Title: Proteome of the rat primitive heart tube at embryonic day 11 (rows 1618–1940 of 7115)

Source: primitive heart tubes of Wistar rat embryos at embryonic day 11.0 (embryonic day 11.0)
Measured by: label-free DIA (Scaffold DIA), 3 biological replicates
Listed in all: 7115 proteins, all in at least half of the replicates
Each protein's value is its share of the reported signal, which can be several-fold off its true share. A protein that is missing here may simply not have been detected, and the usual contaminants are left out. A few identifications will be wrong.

rank,gene name,accession,amount (ppm)
1618,Sacm1l,Q9ES21,56
1619,Fam120a,D4AB03,56
1620,Tm9sf3,D3ZUD8,56
1621,Spcs1,D3ZFK5,56
1622,Dlgap5,B1WC75,56
1623,Dnttip2,D3ZHM7,55
1624,Ada,Q920P6,55
1625,Golm1,D4AEL2,55
1626,Crabp2,P51673,55
1627,Apmap,Q7TP48,55
1628,Txlnb,A0A0G2K2T1,55
1629,Osgep,Q9WVS2,55
1630,Ttr,P02767,55
1631,Cdv3,Q5XIM5,55
1632,Dnph1,O35820,55
1633,Ncoa5,D3ZEI6,55
1634,Dlat,P08461,55
1635,Ufl1,B2GV24,55
1636,Dctn2,Q6AYH5,55
1637,Cisd1,B0K020,55
1638,Hars2,F1M9C9,55
1639,Klc2,B2GV74,55
1640,Pter,Q63530,55
1641,Xrcc5,G3V817,55
1642,Comt,P22734,55
1643,Cr1l,Q63135,55
1644,Atp6v0a1,P25286,55
1645,Rbm28,D4A5K7,55
1646,Ppie,B0BMU0,55
1647,Ptms,P04550,55
1648,Chchd3,D3ZUX5,55
1649,Dusp27,D3ZRM0,54
1650,Ebna1bp2,Q5M920,54
1651,Nol6,A0A0G2QC27,54
1652,Tnni3,P23693,54
1653,Ablim1,A0A0G2JW01,54
1654,Psmf1,Q5XIU5,54
1655,Tbce,Q5FVQ9,54
1656,Fech,D3ZBM3,54
1657,Ftsj3,Q5RJT2,54
1658,Fyttd1,Q7TQ84,54
1659,Zw10,Q4V8C2,54
1660,Dlst,Q01205,54
1661,Nav1,D4A5I4,54
1662,Map2k4,F1LP57,54
1663,Tfam,Q91ZW1,54
1664,Hrg,Q99PS8,54
1665,Eif2b3,P70541,54
1666,Zwint,Q8VIL3,54
1667,Plod3,Q5U367,53
1668,Erp44,Q5VLR5,53
1669,Ak3,P29411,53
1670,Iah1,Q711G3,53
1671,Rbm6,D4ACW0,53
1672,Por,P00388,53
1673,Capza2,Q3T1K5,53
1674,Ttc37,D3ZL50,53
1675,Tgfb1i1,Q99PD6,53
1676,Prl8a2,Q63545,53
1677,Myg1,Q641W2,53
1678,Sec24c,B5DEG8,53
1679,Fancl,D3ZAU3,53
1680,LOC100911660,M0R3Y7,53
1681,Mthfd2,D4A1Y5,53
1682,Riox2,Q8CFC1,53
1683,Tubb6,Q4QQV0,52
1684,Vnn1,Q4KLZ0,52
1685,Ghitm,Q5XIA8,52
1686,Pgm3,D3ZFX4,52
1687,Plrg1,Q9WUC8,52
1688,Nxf1,O88984,52
1689,Setd3,G3V6U9,52
1690,Pum1,D3Z8L5,52
1691,Crtapl1,A0A096MK61,52
1692,Tuba1c,Q6AYZ1,52
1693,Cep250,F1M7J7,52
1694,Gapvd1,D4A022,52
1695,Aamp,G3V7V2,52
1696,Mtr,Q9Z2Q4,52
1697,Tmed9,Q5I0E7,52
1698,Lsm6,D3ZG07,51
1699,Golgb1,A0A0G2JWG6,51
1700,Recql,Q6AYJ1,51
1701,Ttc1,Q66H09,51
1702,Glyr1,Q5RKH0,51
1703,Galnt1,Q10473,51
1704,Uap1,D3ZF39,51
1705,Pds5a,A4L9P7,51
1706,Slc25a10,O89035,51
1707,Ythdf3,D3ZIY3,51
1708,Ptpn1,P20417,51
1709,Anapc4,D3ZUB7,51
1710,Hmox2,P23711,51
1711,Strn3,P58405,51
1712,Ipo11,M0R8E8,51
1713,Mrpl21,D3ZMR9,51
1714,Ece1,P42893,50
1715,Armc10,B1WBW4,50
1716,Tkfc,Q4KLZ6,50
1717,Atp13a1,G3V7I3,50
1718,Cisd2,D4AAE9,50
1719,Cfh,G3V9R2,50
1720,Gsn,Q68FP1,50
1721,Ndufc2,Q5PQZ9,50
1722,Skic8,Q4V7A0,50
1723,Xab2,Q99PK0,50
1724,Tmx2,Q5XIK2,50
1725,Czib,Q498R7,50
1726,Ddi2,A0A096MJP9,50
1727,Lin7c,Q792I0,50
1728,Mrps23,D3ZIN7,50
1729,Xpot,D3ZZ62,50
1730,Golga4,Q5U4E6,50
1731,Galnt2,A0A0G2JU25,50
1732,Hccs,D3ZL85,50
1733,Zc3h11a,Q0ZFS5,50
1734,Fhl2,O35115,50
1735,Ppp4r2,D4A8H5,50
1736,Rpl29,P25886,50
1737,Pcyox1l,B5DEI0,50
1738,A0A0G2K5A4,A0A0G2K5A4,50
1739,Rbm22,Q4V7D7,49
1740,Cbfb,Q66HA7,49
1741,Lasp1,Q99MZ8,49
1742,Myadm,Q6VBQ5,49
1743,Mtap,Q7TP15,49
1744,Rfc5,B5DF29,49
1745,Prrc2b,D3ZZ51,49
1746,Slc3a2,Q794F9,49
1747,Las1l,F7FJR8,49
1748,LOC100912534,G3V678,49
1749,Ppwd1,D3ZVP6,49
1750,Exosc9,Q4QR75,49
1751,Nsa2,Q9QYU7,49
1752,Arfgef1,D4A631,49
1753,Sdhc,Q641Z9,49
1754,Ptk2,O35346,49
1755,Sympk,A0A0G2K1E5,49
1756,Swi5,Q63ZV7,49
1757,Rbm27,F1M1R4,49
1758,Twf1,Q5RJR2,49
1759,Blvrb,B5DF65,49
1760,Emc2,B0BNG0,49
1761,Ankrd17,A0A0G2JVW3,49
1762,Atp5pf,P21571,49
1763,Crnkl1,P63155,49
1764,Nipbl,A0A0G2K0J4,49
1765,Gtf2f2,Q01750,48
1766,Uqcrq,Q7TQ16,48
1767,Gc,P04276,48
1768,Dnajb11,Q6TUG0,48
1769,Ccdc22,P86182,48
1770,Safb,O88453,48
1771,Tmx1,Q52KJ9,48
1772,Afg3l2,F1LN92,48
1773,Niban2,B4F7E8,48
1774,Ociad1,Q5XIG4,48
1775,Crabp1,P62966,48
1776,Sfr1,Q6TXG9,48
1777,Iqgap3,D3ZCS4,48
1778,Gnai2,P04897,48
1779,Rbpms2,B5DFF2,48
1780,Ccdc93,Q5BJT7,48
1781,Bckdha,P11960,48
1782,Bud31,O70454,48
1783,Uchl5,A0A0G2K2A5,48
1784,Rabggta,Q08602,48
1785,H1fx,D3ZIX4,48
1786,Unc45a,Q32PZ3,48
1787,Cemip2,A0A0G2JZA7,48
1788,Rprd1b,B5DEK0,48
1789,Scfd1,Q62991,48
1790,Morf4l2,Q6QI89,48
1791,Rabgap1,D3ZX42,47
1792,Ddx20,F1MAM8,47
1793,Tes,Q2LAP6,47
1794,Gnpda1,M0RCH5,47
1795,Stk26,F1LXV3,47
1796,Napg,A0A0G2K350,47
1797,Ddx10,D3ZBY5,47
1798,Rpp30,D3ZU51,47
1799,Nln,P42676,47
1800,Hapln3,Q5R1X6,47
1801,Prpsap2,O08618,47
1802,Bcap31,Q6AY58,47
1803,Rrp9,B0BND5,47
1804,Ybx3,Q62764,47
1805,Appl1,D3ZWA8,47
1806,Alpk3,D3ZH28,47
1807,Tmem263,B2RZ08,47
1808,Pkn2,O08874,47
1809,Rheb,Q62639,47
1810,Ube3c,D3ZHB7,47
1811,Sfxn1,Q63965,47
1812,Gspt1,Q6AYD5,47
1813,Xrcc6,E9PT85,46
1814,Mrps9,B0BN68,46
1815,Snx18,D3ZZ38,46
1816,Ik,Q66HG8,46
1817,Csnk2a2,B4F7A9,46
1818,Aimp2,Q32PX2,46
1819,Trnt1,Q4VBH2,46
1820,Dpf2,A0A0G2K948,46
1821,Git1,Q9Z272,46
1822,Minpp1,O35217,46
1823,F2,P18292,46
1824,Srsf9,Q5PPI1,46
1825,Chd7,D3ZAP7,46
1826,Cc2d1b,Q5FVK6,46
1827,Nudt3,Q566C7,46
1828,Park7,O88767,46
1829,Dnajc10,Q498R3,46
1830,Thbs4,P49744,46
1831,Rsl1d1l1,M0RCH8,46
1832,Mlip,A0A096MK47,46
1833,Hspa1a,P0DMW0,46
1834,Hadh,Q9WVK7,46
1835,Col1a1,P02454,46
1836,Mia2,A0A0G2K2J9,46
1837,Srsf10,Q4KM38,46
1838,Snap23,O70377,46
1839,Tubal3,F1LUM5,46
1840,Cnpy2,A0JN30,46
1841,Impdh1,D3ZLZ7,46
1842,Wdr48,A0A0G2KAW5,45
1843,Rfc2,Q641W4,45
1844,Acadvl,P45953,45
1845,Hbs1l,Q6AXM7,45
1846,Ube2e2,D3ZYE1,45
1847,Acyp1,D4A6X4,45
1848,Snx27,Q8K4V4,45
1849,Nup62,P17955,45
1850,Atl2,F1LQ09,45
1851,Arhgef1,Q9Z1I6,45
1852,Ivns1abp,A0A0G2K427,45
1853,Rpl3l,D4A9G1,45
1854,Spon1,P35446,45
1855,Arfgap1,Q62848,45
1856,Snrpe,D3ZSP1,45
1857,Rfc4,B4F778,45
1858,Ndrg2,Q8VBU2,45
1859,Nup35,Q68FY1,45
1860,Cd2bp2,B4F786,45
1861,Cpsf7,Q5XI29,45
1862,Gclc,P19468,45
1863,Itgav,A0A0G2JVZ6,45
1864,Sltm,A0A0G2K904,45
1865,Gnl2,Q4KLJ3,45
1866,Poldip2,E9PT51,45
1867,Rasa1,P50904,45
1868,Cnot9,Q5PQL2,45
1869,Fkbp5,Q5U2T9,45
1870,Fto,Q2A121,45
1871,Impact,Q5GFD9,45
1872,Dnajb1,D3ZUU5,45
1873,Rab1A,Q6NYB7,45
1874,Cttnbp2nl,D4A8X8,45
1875,Bod1l1,M0RC54,45
1876,Nudcd1,F7F163,45
1877,Tyms,P45352,44
1878,Pcyox1,Q99ML5,44
1879,Dhfr,Q920D2,44
1880,Trir,D3ZGR7,44
1881,Chd1,D4AAG9,44
1882,Agfg1,Q4KLH5,44
1883,Lnpep,P97629,44
1884,Iars2,A0A0G2K261,44
1885,Ndufb7,D3ZLT1,44
1886,Acsl4,O35547,44
1887,Fetub,Q9QX79,44
1888,Adpgk,G3V784,44
1889,Col4a1,F1MA59,44
1890,Gm2a,Q6IN37,44
1891,Eed,B5DF02,44
1892,Mpi,Q68FX1,44
1893,Plk1,Q62673,44
1894,Rfc3,Q5M830,44
1895,Prpf38a,D3ZGL5,44
1896,Lig3,A0A096MKE9,44
1897,Tbcd,F1M1D5,44
1898,Cep192,D4A3X0,44
1899,Dag1,F1M8K0,44
1900,Gnb2,P54313,44
1901,Ptbp3,Q9Z118,44
1902,Stau1,Q9ET50,44
1903,Sdcbp,Q9JI92,44
1904,Sod2,P07895,43
1905,Dhx29,D3ZHW0,43
1906,Dis3l2,A0A0G2K6W6,43
1907,Rsf1,D3ZGQ8,43
1908,Spcs3,D3ZF12,43
1909,Apoh,P26644,43
1910,Tex10,D4A401,43
1911,Llgl2,A0A0G2JU05,43
1912,Rab9a,Q99P75,43
1913,Wdr3,D4A106,43
1914,Btaf1,F1LW16,43
1915,Klhl41,Q9ER30,43
1916,Ppp2r1b,Q4QQT4,43
1917,Tial1,Q5BJN3,43
1918,Selenbp1,Q8VIF7,43
1919,Sort1,O54861,43
1920,Eif2b2,Q62818,43
1921,Thoc6,Q6AY87,43
1922,Krr1,A1A5R3,43
1923,Pym1,D3ZGY1,43
1924,Spag7,D3ZCG4,43
1925,Eps15,E9PSY8,43
1926,Rab21,Q6AXT5,43
1927,Pold2,Q6AXY4,43
1928,Clpp,M0RAD5,43
1929,Eef1e1,B2RYN3,43
1930,Creld2,Q4G063,43
1931,Llgl1,Q8K4K5,42
1932,Spag9,A0A0G2K6E8,42
1933,Glo1,Q6P7Q4,42
1934,Cyb5r3,P20070,42
1935,Hrc,G3V8S6,42
1936,Nos3,Q62600,42
1937,Atp6v1e1,Q6PCU2,42
1938,Thoc5,Q68FX7,42
1939,Epm2aip1,F1M471,42
1940,Wdr26,F1LTR1,42